Title: FIE, Polycomb group protein FERTILIZATION-INDEPENDENT ENDOSPERM, Arabidopsis thaliana

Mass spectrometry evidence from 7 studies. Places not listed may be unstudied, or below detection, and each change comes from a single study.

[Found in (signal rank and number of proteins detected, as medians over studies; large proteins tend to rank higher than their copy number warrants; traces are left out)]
root  rank 3600 of 7800 (2 studies, 3200 to 3900)
seedling  rank 4300 of 6100 (1 study)

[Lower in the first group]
Cvi-0 vs Col-0, imbibed seeds, monosomal fraction, in seeds of Arabidopsis thaliana accession Cvi-0 vs seeds of Arabidopsis thaliana accession Col-0: 2.6x (n=3)
nitrogen starvation vs control with nitrogen, in atg5 knockout, in Arabidopsis thaliana plants: 9x (n=4)

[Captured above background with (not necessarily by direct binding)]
CLF-GFP pull-down vs wild-type control without GFP, in anti-GFP pull-downs from whole inflorescences of Arabidopsis thaliana: quantified only in CLF-GFP (n=3)
SWN-GFP pull-down vs wild-type control without GFP, in anti-GFP pull-downs from whole inflorescences of Arabidopsis thaliana: quantified only in SWN-GFP (n=3)
histone H2B-TurboID pull-down vs nuclear TurboID-YFP control, in biotin-labelled streptavidin pull-downs from transgenic Arabidopsis thaliana seedlings expressing nuclear TurboID-YFP: 5.2x (n=3)